Gallus gallus DNM1L (Dynamin-1-like protein)

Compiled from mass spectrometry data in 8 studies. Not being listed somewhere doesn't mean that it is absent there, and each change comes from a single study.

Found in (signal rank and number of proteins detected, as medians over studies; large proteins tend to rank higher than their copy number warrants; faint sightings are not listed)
  brain  rank 260 of 6300 (1 study)
  midbrain  rank 570 of 5800 (1 study)
  chondrogenic micromass culture  rank 780 of 5900 (1 study)
  embryonic fibroblasts  rank 570 of 2300 (1 study)
  DT40 cells  rank 910 of 5100 (2 studies, 860 to 950)
  bursa of Fabricius (Gallus gallus with Reticuloendotheliosis virus)  rank 1500 of 5600 (1 study)
  liver  rank 1600 of 5300 (1 study)

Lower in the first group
  chondrogenic micromass cultures from chicken embryonic limb bud chondroprogenitor cells; day 6 vs day 1 of chondrogenic culture: 3.2-fold (n=3)